== Zymomonas mobilis ZMO1490 – Outer membrane protein beta-barrel domain-containing protein ==

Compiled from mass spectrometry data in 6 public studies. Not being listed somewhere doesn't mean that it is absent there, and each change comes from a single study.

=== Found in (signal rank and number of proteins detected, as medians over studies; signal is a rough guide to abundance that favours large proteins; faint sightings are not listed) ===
* cultured cells | #48 of 1500 (5 studies, 35 to 980)

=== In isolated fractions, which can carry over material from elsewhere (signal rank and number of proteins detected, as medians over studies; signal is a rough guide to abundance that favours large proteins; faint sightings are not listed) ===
* cultured cells, culture medium | #260 of 1200 (1 study)

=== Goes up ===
* sucrose-adapted growth vs glucose growth [extracellular fraction (culture supernatant) of Zymomonas mobilis ZM4 expressing Caulobacter crescentus glycosyl hydrolase GH3]: 2.5-fold (n=3)

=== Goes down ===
* minimal vs rich medium, anaerobic, stationary phase [Zymomonas mobilis ZM4 cells grown in minimal medium with glucose vs Zymomonas mobilis ZM4 cells grown in rich medium with glucose]: 1.6-fold (n=3)
* ammonium-limited shift to N2 fixation (1 h) vs ammonium-replete control at 1 h [anaerobic minimal-medium cultures of Zymomonas mobilis ZM4 grown on glucose]: 2.2-fold (n=2)
* ammonium-limited shift to N2 fixation (2 h) vs ammonium-replete control at 2 h [anaerobic minimal-medium cultures of Zymomonas mobilis ZM4 grown on glucose]: 3-fold (n=2)
* 6 h vs first sample during ammonium-limited shift to N2 fixation [anaerobic minimal-medium cultures of Zymomonas mobilis ZM4 grown on glucose]: 1.6-fold (n=3)